Title: SCAF8 (Uncharacterized protein) in Gallus gallus

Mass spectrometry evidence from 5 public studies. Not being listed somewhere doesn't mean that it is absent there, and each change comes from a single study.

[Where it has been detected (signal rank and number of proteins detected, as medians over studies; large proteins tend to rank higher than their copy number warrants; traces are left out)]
* chondrogenic micromass culture: rank 1300 of 5900 (1 study)
* midbrain: rank 2400 of 5800 (1 study)
* DT40 cells: rank 2800 of 6100 (1 study)
* brain: rank 2900 of 6300 (1 study)

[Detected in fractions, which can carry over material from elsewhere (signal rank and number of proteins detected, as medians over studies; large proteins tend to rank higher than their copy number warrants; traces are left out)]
* DT40 cells, chromatin: rank 1600 of 5700 (1 study)

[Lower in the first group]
* chondrogenic micromass cultures from chicken embryonic limb bud chondroprogenitor cells | day 15 vs day 1 of chondrogenic culture | 3-fold (n=3)
* chondrogenic micromass cultures from chicken embryonic limb bud chondroprogenitor cells | day 6 vs day 1 of chondrogenic culture | 1.9-fold (n=3)